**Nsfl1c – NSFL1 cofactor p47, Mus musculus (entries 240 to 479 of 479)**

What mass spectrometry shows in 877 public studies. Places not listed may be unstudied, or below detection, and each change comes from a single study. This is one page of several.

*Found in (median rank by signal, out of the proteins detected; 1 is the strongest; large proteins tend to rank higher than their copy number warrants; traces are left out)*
- kidney tubules — no. 1000 of 6100 (2 studies, 950 to 1100)
- forebrain excitatory neurons — no. 880 of 4700 (1 study)
- distal colon — no. 1000 of 6000 (1 study)
- thoracic aorta — no. 860 of 4400 (2 studies, 410 to 1300)
- liver endothelial cells — no. 850 of 4100 (1 study)
- motor cortex — no. 600 of 2100 (1 study)
- proximal colon — no. 1000 of 5900 (1 study)
- splenic red pulp macrophages — no. 1100 of 6400 (1 study)
- heart — no. 780 of 3400 (36 studies, middle half 600 to 970)
- blood plasma — no. 660 of 2400 (1 study)
- hippocampal CA pyramidal cell layer — no. 820 of 3800 (1 study)
- bone marrow-derived macrophages — no. 890 of 4300 (12 studies, middle half 710 to 1200)
- submandibular gland — no. 850 of 3900 (1 study)
- bone marrow neutrophils — no. 870 of 4000 (3 studies, 790 to 950)
- cecal submucosal edema — no. 620 of 2100 (1 study)
- ventral tegmental area — no. 780 of 3200 (1 study)
- primary hepatocytes — no. 980 of 4900 (2 studies, 580 to 1400)
- heart infarct border zone — no. 760 of 2900 (1 study)
- Th17 cells — no. 960 of 4600 (2 studies, 560 to 1400)
- peritoneal mast cells — no. 970 of 4700 (1 study)
- alveolar macrophages — no. 900 of 4000 (1 study)
- forepaw — no. 850 of 3500 (1 study)
- T-cell blasts — no. 930 of 4100 (1 study)
- lacrimal gland — no. 550 of 1500 (1 study)
- epididymal white adipose tissue — no. 1000 of 4800 (5 studies, 540 to 1600)
- glomerulus — no. 940 of 4200 (5 studies, 370 to 1600)
- lung — no. 1000 of 5000 (22 studies, middle half 660 to 1100)
- γδT17 cells — no. 1100 of 6100 (1 study)
- kidney — no. 1100 of 5200 (24 studies, middle half 700 to 1300)
- macrophages — no. 1100 of 5500 (2 studies, 910 to 1300)
- primary neurons — no. 1000 of 5000 (2 studies, 620 to 1500)
- small mesenteric artery — no. 490 of 1100 (1 study)
- mixed forebrain culture — no. 870 of 3300 (1 study)
- colon epithelium (Mus musculus with Citrobacter rodentium) — no. 1200 of 6300 (1 study)
- heart left ventricle — no. 770 of 2500 (8 studies, middle half 710 to 990)
- muscle-tendon junction — no. 890 of 3400 (1 study)
- adipose tissue — no. 1200 of 6500 (1 study)
- calvaria — no. 1000 of 4600 (1 study)
- preosteoclasts — no. 1200 of 5600 (1 study)
- colon — no. 900 of 3300 (12 studies, middle half 790 to 1100)
- intestinal crypts — no. 1000 of 4100 (1 study)
- dorsal root ganglion macrophages — no. 680 of 1900 (1 study)
- cardiac endothelial cells — no. 730 of 2100 (1 study)
- EpH4 cells — no. 670 of 1800 (1 study)
- flexor digitorum brevis muscle — no. 640 of 1700 (1 study)
- stomach — no. 1400 of 7700 (3 studies, 1000 to 1500)
- ML-1 cells — no. 1300 of 7000 (1 study)
- gonadal white adipocytes — no. 1400 of 7600 (1 study)
- colon crypt stem cells — no. 650 of 1600 (1 study)
- N9 microglia — no. 1300 of 6300 (1 study)
- primary myoblasts — no. 1200 of 5000 (2 studies)
- hepatocytes — no. 1200 of 5300 (4 studies, 320 to 2100)
- liver — no. 1100 of 4600 (92 studies, middle half 770 to 1300)
- lung fibroblasts — no. 1400 of 7100 (1 study)
- Hoxb8-derived neutrophils — no. 1000 of 3900 (1 study)
- ileum — no. 670 of 1600 (3 studies, 610 to 990)
- colon secretory progenitor cells — no. 570 of 1100 (1 study)
- bone marrow monocytes — no. 1100 of 4100 (1 study)
- skin — no. 880 of 2600 (4 studies, 820 to 1000)
- mesangial cells — no. 1000 of 3500 (1 study)
- cerebrospinal fluid — no. 740 of 1800 (1 study)
- tibialis anterior muscle — no. 780 of 1900 (4 studies, 430 to 1000)
- brown adipose tissue — no. 1200 of 4500 (10 studies, middle half 1100 to 1400)
- Y1 cells — no. 1000 of 3400 (1 study)
- Purkinje cells — no. 940 of 2600 (1 study)
- colon absorptive progenitor cells — no. 740 of 1600 (1 study)
- C2C12 myotubes — no. 1100 of 3700 (4 studies, 480 to 1300)
- ear dermis — no. 820 of 2000 (1 study)
- Pfa1 embryonic fibroblasts — no. 830 of 1900 (1 study)
- bone marrow-derived macrophages (Mus musculus with Mycobacterium avium) — no. 880 of 2100 (1 study)
- suprachiasmatic nucleus — no. 740 of 1500 (1 study)
- LSK hematopoietic stem and progenitor cells — no. 750 of 1500 (1 study)
- trachea — no. 690 of 1300 (1 study)
- granulosa cells — no. 1100 of 3200 (1 study)
- colon enterocytes — no. 750 of 1500 (1 study)
- bone marrow — no. 1300 of 4400 (4 studies, 880 to 1900)
- medial prefrontal cortex — no. 980 of 2400 (1 study)
- liver-recruited macrophages — no. 1400 of 4600 (1 study)
- small intestine epithelium — no. 1300 of 4200 (2 studies, 1000 to 1600)
- prostate — no. 1200 of 3100 (2 studies, 1000 to 1300)
- colon epithelial cells — no. 1400 of 4700 (5 studies, 380 to 2200)
- tear fluid — no. 770 of 1300 (2 studies, 480 to 1100)
- mammary xenograft tumor (Homo sapiens with Mus musculus) — no. 2000 of 8100 (1 study)
- visceral adipose tissue — no. 1800 of 6300 (2 studies, 870 to 2700)
- intestinal epithelial cells — no. 1900 of 7300 (1 study)
- bone marrow-derived dendritic cells — no. 1200 of 2900 (2 studies, 820 to 1600)
- right atrium — no. 1700 of 5500 (2 studies, 540 to 2800)
- synovial fluid — no. 1000 of 2000 (1 study)
- lymph node fibroblastic reticular cells — no. 1200 of 2800 (1 study)
- left atrium — no. 1700 of 5300 (2 studies, 520 to 2800)
- MIN6 cells — no. 2100 of 8300 (1 study)
- aortic root — no. 1200 of 2400 (1 study)
- saliva — no. 1300 of 2700 (1 study)
- spinal cord macrophages — no. 2300 of 8400 (1 study)
- tendon — no. 1400 of 3000 (2 studies, 1300 to 1600)
- gastric epithelial cells — no. 1700 of 4400 (1 study)
- subcutaneous adipose tissue — no. 2200 of 6200 (2 studies, 1500 to 2800)
- hippocampal graft (Homo sapiens with Mus musculus) — no. 2500 of 7600 (1 study)
- bone marrow-derived dendritic cells (Mus musculus with Murine coronavirus) — no. 1400 of 2600 (1 study)
- superior mesenteric artery — no. 1500 of 2400 (1 study)
- colon (Mus musculus with Citrobacter rodentium) — no. 2200 of 4700 (1 study)

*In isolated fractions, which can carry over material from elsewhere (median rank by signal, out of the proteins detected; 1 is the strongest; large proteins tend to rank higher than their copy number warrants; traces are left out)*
- mesothelial cells, cytosol — no. 260 of 4200 (1 study)
- dental epithelium, nucleus — no. 180 of 2000 (1 study)
- cortical cultures, culture medium — no. 230 of 2500 (1 study)
- cortical cultures, culture medium (Mus musculus with Human alphaherpesvirus 1) — no. 240 of 2600 (1 study)
- triceps brachii muscle, soluble fraction — no. 140 of 720 (1 study)
- astrocytes, culture medium — no. 310 of 3400 (1 study)
- skeletal muscle, cytosol — no. 220 of 1500 (1 study)
- testis, 80S ribosomes — no. 210 of 1400 (1 study)
- pancreatic cancer cell lines, culture medium — no. 160 of 650 (1 study)
- stem cells, chromatin — no. 400 of 4300 (1 study)
- embryonic stem cells, cytosol — no. 360 of 3300 (1 study)
- small intestinal epithelial cells, cytosol — no. 440 of 4900 (1 study)
- MH-S cells, extracellular vesicles — no. 410 of 4300 (1 study)
- hepatic stellate cells, cytosol — no. 380 of 3100 (1 study)
- bone marrow, cytoplasm — no. 580 of 7300 (1 study)
- liver, post-nuclear supernatant — no. 460 of 3800 (1 study)
- bone marrow neutrophils, neutrophil extracellular traps — no. 510 of 4600 (1 study)
- cerebral cortex, synaptoneurosomes — no. 700 of 8600 (1 study)
- pancreas, soluble fraction — no. 480 of 4000 (1 study)
- E0771 LM2 cells, plasma membrane — no. 460 of 3300 (1 study)
- hippocampus, cytosol — no. 700 of 7800 (1 study)
- skeletal muscle, soluble fraction — no. 450 of 3100 (1 study)
- brain microvessels, microvascular fragments — no. 790 of 9100 (1 study)
- Tm1 cells, culture medium — no. 250 of 940 (1 study)
- frontal cortex, synaptosomes — no. 460 of 3000 (1 study)
- bone marrow neutrophils, neutrophil extracellular traps (Mus musculus with SFTS virus) — no. 550 of 4200 (1 study)
- embryonic fibroblasts, cytoplasm — no. 380 of 2000 (1 study)
- brain, membranes — no. 290 of 1100 (1 study)
- C2C12 cells, cytoplasm — no. 740 of 6900 (1 study)
- cortical neuron neurites, neurites — no. 600 of 4500 (1 study)
- MC38 cells, culture medium — no. 380 of 1800 (1 study)
- cerebral cortex, cytosol — no. 840 of 8200 (1 study)
- pancreatic cancer cells, culture medium — no. 500 of 2800 (1 study)
- 9091 pancreatic cancer cells, culture medium — no. 500 of 2700 (1 study)
- gastrocnemius muscle, soluble fraction — no. 640 of 4300 (1 study)
- gonadal white adipocytes, culture medium — no. 810 of 6900 (1 study)
- cancer-associated fibroblasts, culture medium — no. 590 of 3400 (1 study)
- cortical neuron soma, soma — no. 790 of 5800 (1 study)
- early differentiated embryonic stem cells, chromatin — no. 680 of 4200 (1 study)
- iKras PDAC cells, OOPS organic phase — no. 550 of 2600 (1 study)
- 8661 pancreatic cancer cells, culture medium — no. 570 of 2600 (1 study)
- primary hepatocytes, culture medium — no. 600 of 2900 (1 study)
- retina outer nuclear layer, outer nuclear layer — no. 640 of 3200 (1 study)
- epiblast stem cells, chromatin — no. 730 of 4000 (1 study)
- hippocampus, synaptosomes — no. 840 of 4900 (4 studies, 730 to 1700)
- liver, extracellular matrix — no. 650 of 2800 (1 study)
- SCLC cells, extracellular vesicles — no. 590 of 2300 (1 study)
- synaptosomes — no. 680 of 3000 (1 study)
- brain and spinal cord, myelin — no. 830 of 4400 (1 study)
- primary myoblasts, cytoplasm — no. 810 of 3800 (1 study)
- liver, cytoplasm — no. 1100 of 6600 (1 study)
- cerebral cortex, synaptosomes — no. 1100 of 6400 (2 studies, 770 to 1500)
- retina photoreceptor segments, photoreceptor segments — no. 790 of 3000 (1 study)
- brain, mitochondria — no. 800 of 3100 (1 study)
- striatum synaptosomes, synaptosomes — no. 730 of 2500 (1 study)
- brain, synaptoneurosomes — no. 960 of 4300 (1 study)
- embryonic stem cells, chromatin — no. 920 of 3500 (3 studies, 770 to 1900)
- embryonic fibroblasts, membranes — no. 970 of 3700 (1 study)
- kidney, nuclear extract — no. 1400 of 7200 (1 study)
- spinal cord, insoluble fraction — no. 1000 of 3800 (1 study)
- embryonic stem cells, nucleus — no. 1200 of 5400 (2 studies, 920 to 1600)
- retina, membranes — no. 1100 of 4200 (1 study)
- heart, membranes — no. 1300 of 4900 (1 study)
- lung, nuclear extract — no. 1600 of 7400 (1 study)
- heart left ventricle, soluble fraction — no. 1500 of 5500 (1 study)
- striatum, synaptosomes — no. 1800 of 7800 (1 study)
- inferior colliculus, synaptosome-enriched P2 fraction — no. 1400 of 4700 (1 study)
- mesothelial cells, membranes — no. 1600 of 6000 (1 study)
- bone marrow, membranes — no. 2500 of 8500 (1 study)

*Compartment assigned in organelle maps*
- cytoplasm — liver
- cytosol — RAW264.7 cells

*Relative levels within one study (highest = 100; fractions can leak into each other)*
- glomerular endothelial cells 100, mesangial cells 55, podocytes 50
- thymus 100, spleen 86, lung 23, kidney 9
- kidney 100, skeletal muscle 87, liver 62, heart 55, down to spleen 10
- sciatic nerve 100, dorsal spinal cord 67, dorsal root ganglion 52, paw skin 45
- fractions of neural stem cells: cytosol 100, whole 55, nucleus 5
- fractions of 4T1 cells: large extracellular vesicles 100, 2800 g pellet 89, blebbisomes 51, motile vesicles 41, down to small extracellular vesicles 41

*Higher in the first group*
- neonatal vs normal-hearing adult — cochleae of male BALB/c mice vs cochleae of adult male BALB/c mice — 2.1× (n=3)
- ZNG1 mutant vs wild type, both with Beng50 — cultured mouse cells with mutant ZNG1 vs cultured mouse cells with wild-type ZNG1 — 1.9× (n=4)
- day 3 vs day 0 of reprogramming, wild-type — mouse embryonic fibroblasts and early iPSC colonies during reprogramming with Yamanaka factors — 1.9× (n=3)
- MYC-driven hepatocellular carcinoma (MYC on) vs normal liver (MYC off) — liver of LAP-tTA/tetO-MYC mice — 1.8× (n=9)
- hepatocyte-specific Atg7 knockout vs control — cytoplasmic fraction of livers from 3-month-old C57BL/6 mice — 2.5×
- hepatocyte Atg7 knockout with p62 S351A vs control — cytoplasmic fraction of livers from 3-month-old C57BL/6 mice — 1.9×
- valinomycin vs vehicle — mouse NIH-3T3 fibroblasts — 1.5× (n=3)

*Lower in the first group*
- M1 polarisation vs M0, wild-type macrophages — conditioned medium (secretome) of cultured wild-type mouse bone marrow-derived macrophages — 1.6× (n=4)
- wild-type C. rodentium-attached cells (6 dpi) vs uninfected — EpCAM+ colonic epithelial cells sorted from distal colon of C57BL/6 mice — 1.4× (n=3)
- CRM12 C. rodentium-attached cells (6 dpi) vs uninfected — EpCAM+ colonic epithelial cells sorted from distal colon of C57BL/6 mice — 1.8× (n=3)
- C. rodentium-attached vs non-attached cells, CRM12 infection at 6 dpi — EpCAM+ colonic epithelial cells sorted from distal colon of C57BL/6 mice — 1.3× (n=3)
- CYLD-deficient vs wild-type, day 3 of reprogramming — mouse embryonic fibroblasts and early iPSC colonies during reprogramming with Yamanaka factors — 1.9× (n=3)
- CYLD-deficient vs wild-type, day 4 of reprogramming — mouse embryonic fibroblasts and early iPSC colonies during reprogramming with Yamanaka factors — 2.1× (n=3)
- Ssbp1 knockout vs control — ultrapure mitochondria isolated from hearts of 17-week-old mice — 1.7× (n=5)
- day 4 neutrophils vs day 0 progenitors, control cells — neutrophils differentiated from mouse Hoxb8 cells for 4 days vs mouse Hoxb8 cell-derived progenitors, before differentiation — 1.6× (n=3)
- p62 T352A knock-in vs p62 wild type, both with hepatocyte Atg7 knockout — cytoplasmic fraction of livers from 3-month-old C57BL/6 mice — 2.4×
- 32 °C vs 37 °C, both in 350 mOsm/l medium — quiescent primary lung fibroblasts from mice, grown to confluence in culture — 1.4× (n=2)
- osmotic stress (sucrose 450 mosm/L, 24 h) vs control medium, both mock transfected — mouse embryonic fibroblast (MEF) cells — 1.7× (n=5)
- osmotic stress (sucrose 450 mosm/L, 24 h) vs control medium, both Bpgm knockdown — mouse embryonic fibroblast (MEF) cells — 1.9× (n=5)
- tirapazamine-resistant subline (kept in 5 µM tirapazamine) vs parental line — mouse MH22a hepatoma cells — 1.8× (n=3)
- 24 h 2D culture of primary hepatocytes vs whole liver — primary hepatocytes isolated from liver of adult male C57BL/6NTac mice and 2D-cultured vs liver of adult male C57BL/6NTac mice — 2.8× (n=8)
- R6/2 vs non-carrier, both with astrocyte-targeted ZFP — striatum of mice — 1.9× (n=3)

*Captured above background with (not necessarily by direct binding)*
- anti-Menin pull-down vs control IgG pull-down — cerebral cortex of E18.5 mouse embryos — 15× (n=2)
- R4 peptide pull-down vs N4 control peptide pull-down — pull-downs with biotinylated peptides from sciatic nerve axoplasm of mice — quantified only in R4 peptide (n=3)
- APEX2 labeling vs APEX2-negative control — streptavidin pull-downs from striatum of adult mice with APEX2 expressed in dopaminergic neurons — 12× (n=4)

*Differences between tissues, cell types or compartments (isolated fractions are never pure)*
- MoVes vs large EVs — extracellular vesicles from mouse 4T1 breast cancer cells — 2.7× lower (n=3)
- brain capillary fraction vs whole brain lysate — Mus musculus — 1.7× lower (n=4)
- isolated brain endothelial cells vs full brain tissue — Mus musculus — 1.7× lower (n=4)
- tuft cells vs secretory progenitors and deep crypt secretory cells — Mus musculus — 2.4× higher (n=3)
- kidney vs liver, ZT4 — Mus musculus nuclear extract — 3.1× higher (n=3)
- kidney vs liver, ZT7 — Mus musculus nuclear extract — 2.1× higher (n=3)
- liver vs brain — Mus musculus — 1.4× lower (n=2)
- liver vs brain — Mus musculus — 1.5× lower (n=2)
- lung vs kidney — Mus musculus — 2× higher (n=3)
- lung vs liver, ZT7 — Mus musculus nuclear extract — 3× higher (n=3)
- mesangial cells vs endothelial cells — Mus musculus — 1.8× lower (n=5)
- nucleus vs whole cell input — mouse neural stem cells — 8.8× lower (n=4)
- nucleus vs cytosol — mouse neural stem cells — 16× lower (n=4)
- podocytes vs endothelial cells — Mus musculus — 1.7× lower (n=5)
- TIS vs parental cell lysate — Mus musculus T-cell blasts — 2× lower (n=3)

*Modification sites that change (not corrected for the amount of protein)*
- S114 phosphorylation (Q9CZ44): chronic insulin vs untreated, both insulin-stimulated — mouse 3T3-L1 adipocytes differentiated in culture — 1.7× higher (n=4)
- S114 phosphorylation (Q9CZ44): JAK2 V617F vs wild-type JAK2, both untreated — mouse Ba/F3 pro-B cells expressing JAK2 — 2.1× lower (n=4)
- S114 phosphorylation (Q9CZ44): ruxolitinib and EPO vs EPO alone, wild-type JAK2 — mouse Ba/F3 pro-B cells expressing JAK2 — 2.2× lower (n=4)
- S114 phosphorylation (Q9CZ44): Ybx1 shRNA knockdown vs non-targeting shRNA — mouse Ba/F3 pro-B cells expressing JAK2 V617F — 2.3× higher (n=4)
- S114 phosphorylation (Q9CZ44): HBSS starvation (1 h) vs fed DMEM, in ULK1-re-expressing cells — ULK1/ULK2 double knockout mouse embryonic fibroblasts — 1.5× higher (n=5)
- S114 phosphorylation (Q9CZ44): 32 °C vs 37 °C, both in 350 mOsm/l medium — quiescent primary lung fibroblasts from mice, grown to confluence in culture — 2× lower (n=2)
- S114 phosphorylation (Q9CZ44): day 3 vs day 1 after plating, Erk1 R84H — mouse NIH3T3 cell clones stably expressing human Erk1 — 1.7× higher (n=3)
- S140 phosphorylation (Q9CZ44): JAK2 V617F vs wild-type JAK2, both untreated — mouse Ba/F3 pro-B cells expressing JAK2 — quantified only in WT untreated (n=4)
- S140 phosphorylation (Q9CZ44): EPO vs untreated, wild-type JAK2 — mouse Ba/F3 pro-B cells expressing JAK2 — quantified only in WT untreated (n=4)
- S140 phosphorylation (Q9CZ44): TrkC D240A;D242A knock-in vs wild type — cortex of 4-6 week-old mice — 2× lower (n=4)
- S140 phosphorylation (Q9CZ44): 32 °C vs 37 °C, both in 350 mOsm/l medium — quiescent primary lung fibroblasts from mice, grown to confluence in culture — 1.3× lower (n=2)
- S140 phosphorylation (Q9CZ44): day 3 vs day 1 after plating, wild-type Erk1 — mouse NIH3T3 cell clones stably expressing human Erk1 — 3.6× lower (n=3)
- S176 phosphorylation (Q9CZ44): MEK inhibitor vs DMSO — mouse Ba/F3 pro-B cells expressing JAK2 V617F — 2.8× lower (n=4)
- S176 phosphorylation (Q9CZ44): enalapril and metoprolol vs saline, in sham-operated mice — left ventricle tissue of adult mice — 3.2× lower (n=6)
- S176 phosphorylation (Q9CZ44): hepatocyte Lkb1 knockout vs wild type, fasted — liver of adult male fasted mice with inducible hepatocyte-specific Lkb1 deletion or Cre-negative Lkb1 flox littermate controls — quantified only in WT fasted (n=4)
- S176 phosphorylation (Q9CZ44): 32 °C vs 37 °C, both in 350 mOsm/l medium — quiescent primary lung fibroblasts from mice, grown to confluence in culture — 1.8× lower (n=2)
- S176 phosphorylation (Q9CZ44): compound 258 (2 h) vs vehicle (2 h) — muscle bundles of mice — 2× higher (n=5)
- S176 phosphorylation (Q9CZ44): compound 258 (30 min) vs vehicle (30 min) — muscle bundles of mice — 2× higher (n=5)
- S272 phosphorylation (Q9CZ44): JAK2 V617F vs wild-type JAK2, both untreated — mouse Ba/F3 pro-B cells expressing JAK2 — quantified only in WT untreated (n=4)
- S272 phosphorylation (Q9CZ44): HBSS starvation (1 h) vs fed DMEM, in ULK1-re-expressing cells — ULK1/ULK2 double knockout mouse embryonic fibroblasts — 1.6× higher (n=5)
- S272 phosphorylation (Q9CZ44): 32 °C vs 37 °C, both in 350 mOsm/l medium — quiescent primary lung fibroblasts from mice, grown to confluence in culture — 1.5× higher (n=2)
- Y95 phosphotyrosine (Q9CZ44): Fgfr2 lacking exon 18 vs full-length Fgfr2 — mouse NMuMG mammary epithelial cells stably expressing the indicated construct — 1.6× higher (n=3)